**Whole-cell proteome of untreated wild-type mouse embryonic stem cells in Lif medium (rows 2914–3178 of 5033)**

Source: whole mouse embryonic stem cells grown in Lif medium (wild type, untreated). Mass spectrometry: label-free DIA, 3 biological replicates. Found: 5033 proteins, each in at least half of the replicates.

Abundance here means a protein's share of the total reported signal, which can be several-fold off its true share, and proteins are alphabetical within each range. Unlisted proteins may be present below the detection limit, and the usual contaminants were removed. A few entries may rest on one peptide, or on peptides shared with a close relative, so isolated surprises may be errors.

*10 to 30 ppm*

| symbol | protein |
| --- | --- |
| Abcb10 | ATP-binding cassette sub-family B member 10, mitochondrial |
| Abcd3 | ATP-binding cassette sub-family D member 3 |
| Acad8 | Isobutyryl-CoA dehydrogenase, mitochondrial |
| Acot13 | Acyl-coenzyme A thioesterase 13 |
| Add3 | Gamma-adducin |
| Adk | Adenosine kinase |
| Agk | Acylglycerol kinase, mitochondrial |
| Ahdc1 | Transcription factor Gibbin |
| Aldh3a2 | Aldehyde dehydrogenase family 3 member A2 |
| Anapc1 | Anaphase-promoting complex subunit 1 |
| Anapc2 | Anaphase-promoting complex subunit 2 |
| Anapc4 | Anaphase-promoting complex subunit 4 |
| Anxa8 | Annexin A8 |
| Apeh | Acylamino-acid-releasing enzyme |
| Arhgef7 | Rho guanine nucleotide exchange factor 7 |
| Arl2bp | ADP-ribosylation factor-like protein 2-binding protein |
| Ascc1 | Activating signal cointegrator 1 complex subunit 1 |
| Atf7ip | Activating transcription factor 7-interacting protein 1 |
| Atg2a | Autophagy-related protein 2 homolog A |
| Atp1b1 | Sodium/potassium-transporting ATPase subunit beta-1 |
| Atp5pf | ATP synthase peripheral stalk subunit F6, mitochondrial |
| Atpaf1 | ATP synthase mitochondrial F1 complex assembly factor 1 |
| Bak1 | Bcl-2 homologous antagonist/killer |
| Basp1 | Brain acid soluble protein 1 |
| Bcas2 | Pre-mRNA-splicing factor SPF27 |
| Bcas3 | BCAS3 microtubule associated cell migration factor |
| Bend3 | BEN domain-containing protein 3 |
| Bin1 | Myc box-dependent-interacting protein 1 |
| Bles03 | UPF0696 protein C11orf68 homolog |
| Blm | RecQ-like DNA helicase BLM |
| Brat1 | Integrator complex assembly factor BRAT1 |
| Brcc3 | Lys-63-specific deubiquitinase BRCC36 |
| Cbx5 | Chromobox protein homolog 5 |
| Cc2d1a | Coiled-coil and C2 domain-containing protein 1A |
| Ccdc12 | Coiled-coil domain-containing protein 12 |
| Ccnb2 | G2/mitotic-specific cyclin-B2 |
| Cdc45 | Cell division control protein 45 homolog |
| Cdca8 | Borealin |
| Cep170 | Centrosomal protein of 170 kDa |
| Chd9 | Chromodomain-helicase-DNA-binding protein 9 |
| Chmp4c | Charged multivesicular body protein 4c |
| Clybl | Citramalyl-CoA lyase, mitochondrial |
| Coro1c | Coronin-1C |
| Crbn | Protein cereblon |
| Creb1 | Cyclic AMP-responsive element-binding protein 1 |
| Cryz | Quinone oxidoreductase |
| Ctdspl2 | CTD small phosphatase-like protein 2 |
| Cyth2 | Cytohesin-2 |
| Dctn2 | Dynactin subunit 2 |
| Dctn5 | Dynactin subunit 5 |
| Dcxr | L-xylulose reductase |
| Dennd4c | DENN domain-containing protein 4C |
| Depdc7 | DEP domain-containing protein 7 |
| Dhrs1 | Dehydrogenase/reductase SDR family member 1 |
| Dhtkd1 | 2-oxoadipate dehydrogenase complex component E1 |
| Dmd | Dystrophin |
| Dnajc8 | DnaJ homolog subfamily C member 8 |
| Dock6 | Dedicator of cytokinesis protein 6 |
| Dot1l | Histone-lysine N-methyltransferase, H3 lysine-79 specific |
| Dpy30 | Protein dpy-30 homolog |
| Dpysl2 | Dihydropyrimidinase-related protein 2 |
| Dusp9 | Dual specificity protein phosphatase |
| Ecsit | Evolutionarily conserved signaling intermediate in Toll pathway, mitochondrial |
| Eif1ad | Probable RNA-binding protein EIF1AD |
| Eif2b1 | Translation initiation factor eIF2B subunit alpha |
| Eif4g3 | Eukaryotic translation initiation factor 4 gamma 3 |
| Epop | Elongin BC and Polycomb repressive complex 2-associated protein |
| Eppk1 | Epiplakin |
| Ergic1 | Endoplasmic reticulum-Golgi intermediate compartment protein 1 |
| Ermp1 | Endoplasmic reticulum metallopeptidase 1 |
| Fam118b | Protein FAM118B |
| FAM120A | Constitutive coactivator of PPAR-gamma-like protein 1 |
| Fiz1 | Flt3-interacting zinc finger protein 1 |
| Fkbp10 | Peptidyl-prolyl cis-trans isomerase FKBP10 |
| Flot1 | Flotillin-1 |
| FRRS1 | Ferric-chelate reductase 1 |
| Fzr1 | Fizzy-related protein homolog |
| Gabarapl2 | Gamma-aminobutyric acid receptor-associated protein-like 2 |
| Galt | Galactose-1-phosphate uridylyltransferase |
| Gclc | Glutamate--cysteine ligase catalytic subunit |
| Gfpt2 | Glutamine--fructose-6-phosphate aminotransferase [isomerizing] 2 |
| Glmn | Glomulin |
| Gm17067 | Predicted gene 17067 |
| Gmeb2 | Glucocorticoid modulatory element-binding protein 2 |
| Gmnn | Geminin |
| Gmpr2 | GMP reductase 2 |
| Golt1b | Vesicle transport protein GOT1B |
| Gpalpp1 | GPALPP motifs-containing protein 1 |
| Gpkow | G-patch domain and KOW motifs-containing protein |
| Grk6 | G protein-coupled receptor kinase 6 |
| Gse1 | Genetic suppressor element 1 |
| Gss | Glutathione synthetase |
| Hbs1l | HBS1-like protein |
| Hck | Tyrosine-protein kinase HCK |
| Hdhd5 | Haloacid dehalogenase-like hydrolase domain-containing 5 |
| Helz | Probable helicase with zinc finger domain |
| Hibch | 3-hydroxyisobutyryl-CoA hydrolase, mitochondrial |
| Hmga1 | High mobility group protein HMG-I/HMG-Y |
| Hmgb3 | High mobility group protein B3 |
| Hook3 | Protein Hook homolog 3 |
| Ice1 | Little elongation complex subunit 1 |
| IntS13 | Integrator complex subunit 13 |
| Ints7 | Integrator complex subunit 7 |
| Kank2 | KN motif and ankyrin repeat domain-containing protein 2 |
| Kbtbd8 | Kelch repeat and BTB domain-containing protein 8 |
| Kdm3b | Lysine-specific demethylase 3B |
| Kdm5c | Lysine-specific demethylase 5C |
| Krt7 | Keratin, type II cytoskeletal 7 |
| Lad1 | Ladinin-1 |
| Ldah | Lipid droplet-associated hydrolase |
| Letm1 | Mitochondrial proton/calcium exchanger protein |
| Lims1 | LIM and senescent cell antigen-like-containing domain protein 1 |
| Llgl1 | Lethal(2) giant larvae protein homolog 1 |
| Lmo7 | LIM domain only 7 |
| Lnpep | Leucyl-cystinyl aminopeptidase |
| Lpcat3 | Lysophospholipid acyltransferase 5 |
| Lrrc57 | Leucine-rich repeat-containing protein 57 |
| Lrrc61 | Leucine rich repeat containing 61 |
| Luc7l2 | Putative RNA-binding protein Luc7-like 2 |
| Lyplal1 | Lysophospholipase-like protein 1 |
| Maip1 | m-AAA protease-interacting protein 1, mitochondrial |
| Mapre2 | Microtubule-associated protein RP/EB family member 2 |
| Marcks | Myristoylated alanine-rich C-kinase substrate |
| Mccc2 | Methylcrotonoyl-CoA carboxylase beta chain, mitochondrial |
| Meaf6 | Chromatin modification-related protein MEAF6 |
| Med14 | Mediator of RNA polymerase II transcription subunit 14 |
| Med16 | Mediator of RNA polymerase II transcription subunit 16 |
| Men1 | Menin |
| Mia2 | Melanoma inhibitory activity protein 2 |
| Mief1 | Mitochondrial dynamics protein MID51 |
| Mogs | Mannosyl-oligosaccharide glucosidase |
| Mon2 | Protein MON2 homolog |
| Morc2a | ATPase MORC2A |
| Mrpl14 | Large ribosomal subunit protein uL14m |
| Mrpl22 | Large ribosomal subunit protein uL22m |
| Mrpl23 | Large ribosomal subunit protein uL23m |
| Mrpl46 | Large ribosomal subunit protein mL46 |
| Mrps33 | Small ribosomal subunit protein mS33 |
| Mtnd4 | NADH-ubiquinone oxidoreductase chain 4 |
| Mtrf1 | Peptide chain release factor 1, mitochondrial |
| Myo5a | Unconventional myosin-Va |
| Naf1 | H/ACA ribonucleoprotein complex non-core subunit NAF1 |
| Nagk | N-acetyl-D-glucosamine kinase |
| Nanp | N-acylneuraminate-9-phosphatase |
| Naxd | ATP-dependent (S)-NAD(P)H-hydrate dehydratase |
| Nckipsd | NCK-interacting protein with SH3 domain |
| Ndufa10 | NADH dehydrogenase [ubiquinone] 1 alpha subcomplex subunit 10, mitochondrial |
| Ndufaf1 | Complex I intermediate-associated protein 30, mitochondrial |
| Ndufaf7 | Protein arginine methyltransferase NDUFAF7, mitochondrial |
| Nek4 | Serine/threonine-protein kinase Nek4 |
| Nhlrc2 | NHL repeat-containing protein 2 |
| Noc4l | Nucleolar complex protein 4 homolog |
| Nsmce3 | Non-structural maintenance of chromosomes element 3 homolog |
| Nt5c2 | Cytosolic purine 5'-nucleotidase |
| Ovca2 | Esterase OVCA2 |
| Paat | ATPase PAAT |
| Pacs1 | Phosphofurin acidic cluster sorting protein 1 |
| Paox | Peroxisomal N(1)-acetyl-spermine/spermidine oxidase |
| Parl | Presenilin-associated rhomboid-like protein, mitochondrial |
| Pawr | PRKC apoptosis WT1 regulator protein |
| Pcca | Propionyl-CoA carboxylase alpha chain, mitochondrial |
| Pcmt1 | Protein-L-isoaspartate(D-aspartate) O-methyltransferase |
| Pdzd4 | PDZ domain-containing protein 4 |
| Pex5 | Peroxisomal targeting signal 1 receptor |
| Pfkfb3 | 6-phosphofructo-2-kinase/fructose-2,6-biphosphatase 3 |
| Phf3 | PHD finger protein 3 |
| Piezo1 | Piezo-type mechanosensitive ion channel component 1 |
| Pih1d2 | PIH1 domain-containing protein 2 |
| Pir | Pirin |
| Pkp2 | Plakophilin-2 |
| Plcd1 | 1-phosphatidylinositol 4,5-bisphosphate phosphodiesterase delta-1 |
| Plcg1 | 1-phosphatidylinositol 4,5-bisphosphate phosphodiesterase gamma-1 |
| Plxna1 | Plexin-A1 |
| Pnpo | Pyridoxine-5'-phosphate oxidase |
| Pole | DNA polymerase epsilon catalytic subunit A |
| Pole3 | DNA polymerase epsilon subunit 3 |
| Pop4 | Ribonuclease P protein subunit p29 |
| Pop5 | Ribonuclease P/MRP protein subunit POP5 |
| Pqbp1 | Polyglutamine-binding protein 1 |
| Prim2 | DNA primase large subunit |
| Prkag1 | 5'-AMP-activated protein kinase subunit gamma-1 |
| Prkdc | DNA-dependent protein kinase catalytic subunit |
| Prmt6 | Protein arginine N-methyltransferase 6 |
| Prpf39 | Pre-mRNA-processing factor 39 |
| Prph | Peripherin |
| Ptrh2 | Peptidyl-tRNA hydrolase 2, mitochondrial |
| Pus10 | tRNA pseudouridine synthase Pus10 |
| Qser1 | Glutamine and serine-rich protein 1 |
| Qtrt2 | Queuine tRNA-ribosyltransferase accessory subunit 2 |
| Rab4b | Ras-related protein Rab-4B |
| Resf1 | Retroelement silencing factor 1 |
| Rheb | GTP-binding protein Rheb |
| Rhot2 | Mitochondrial Rho GTPase 2 |
| Rlig1 | RNA ligase 1 |
| Rnf17 | RING finger protein 17 |
| Rnf220 | E3 ubiquitin-protein ligase Rnf220 |
| Rnf25 | E3 ubiquitin-protein ligase RNF25 |
| Rpf1 | Ribosome production factor 1 |
| Rpl10 | Large ribosomal subunit protein uL16 |
| Rras | Ras-related protein R-Ras |
| Rsrc2 | Arginine/serine-rich coiled-coil protein 2 |
| Sall1 | Sal-like protein 1 |
| Sap130 | Histone deacetylase complex subunit SAP130 |
| Scaf11 | SR-related CTD-associated factor 11 |
| Sec22b | Vesicle-trafficking protein SEC22b |
| Setd1a | Histone-lysine N-methyltransferase SETD1A |
| Setd6 | N-lysine methyltransferase SETD6 |
| Setx | Probable helicase senataxin |
| Sf3a2 | Splicing factor 3A subunit 2 |
| Sh3glb2 | Endophilin-B2 |
| Shcbp1 | SHC SH2 domain-binding protein 1 |
| Slc25a31 | ADP/ATP translocase 4 |
| Slc26a2 | Sulfate transporter |
| Sptlc2 | Serine palmitoyltransferase 2 |
| Sra1 | Steroid receptor RNA activator 1 |
| Srsf2 | Serine/arginine-rich splicing factor 2 |
| Srsf4 | Serine/arginine-rich splicing factor 4 |
| Stam2 | Signal transducing adapter molecule 2 |
| Steep1 | STING ER exit protein |
| Strn | Striatin |
| Stx3 | Syntaxin-3 |
| Stx4 | Syntaxin-4 |
| Sun1 | SUN domain-containing protein 1 |
| Syn1 | Synapsin-1 |
| Taco1 | Translational activator of cytochrome c oxidase 1 |
| Taf1d | TATA box-binding protein-associated factor RNA polymerase I subunit D |
| Taok1 | Serine/threonine-protein kinase TAO1 |
| Tcf25 | Ribosome quality control complex subunit TCF25 |
| Tefm | Transcription elongation factor, mitochondrial |
| Tent4b | Terminal nucleotidyltransferase 4B |
| Tex14 | Inactive serine/threonine-protein kinase TEX14 |
| Tfb1m | Dimethyladenosine transferase 1, mitochondrial |
| Tfdp1 | Transcription factor Dp-1 |
| Tgs1 | Trimethylguanosine synthase |
| Thoc3 | THO complex subunit 3 |
| Timm21 | Mitochondrial import inner membrane translocase subunit Tim21 |
| Tmem11 | Transmembrane protein 11, mitochondrial |
| Tmem147 | BOS complex subunit TMEM147 |
| Tmem19 | Transmembrane protein 19 |
| Tomm20 | Mitochondrial import receptor subunit TOM20 homolog |
| Tpte | Transmembrane phosphatase with tensin homology |
| Trim27 | Zinc finger protein RFP |
| Trmt112 | Multifunctional methyltransferase subunit TRM112-like protein |
| Tsen2 | tRNA-splicing endonuclease subunit Sen2 |
| Txndc17 | Thioredoxin domain-containing protein 17 |
| Uap1 | UDP-N-acetylhexosamine pyrophosphorylase |
| Ubac1 | Ubiquitin-associated domain-containing protein 1 |
| Ugp2 | UTP--glucose-1-phosphate uridylyltransferase |
| Upf2 | Regulator of nonsense transcripts 2 |
| Usf1 | Upstream stimulatory factor 1 |
| Usp11 | Ubiquitin carboxyl-terminal hydrolase 11 |
| Usp36 | Ubiquitin carboxyl-terminal hydrolase 36 |
| Utp11 | Probable U3 small nucleolar RNA-associated protein 11 |
| Utrn | Utrophin |
| Vamp3 | Vesicle-associated membrane protein 3 |
| Vapb | Vesicle-associated membrane protein-associated protein B |
| Vps11 | Vacuolar protein sorting-associated protein 11 homolog |
| Vps13c | Intermembrane lipid transfer protein VPS13C |
| Vps53 | Vacuolar protein sorting-associated protein 53 homolog |
| Vps72 | Vacuolar protein sorting-associated protein 72 homolog |
| Vwa8 | von Willebrand factor A domain-containing protein 8 |
| Wdr55 | WD repeat-containing protein 55 |
| Wdr6 | tRNA (34-2'-O)-methyltransferase regulator WDR6 |
| Zc3hc1 | Zinc finger C3HC-type protein 1 |
| Zfpl1 | Zinc finger protein-like 1 |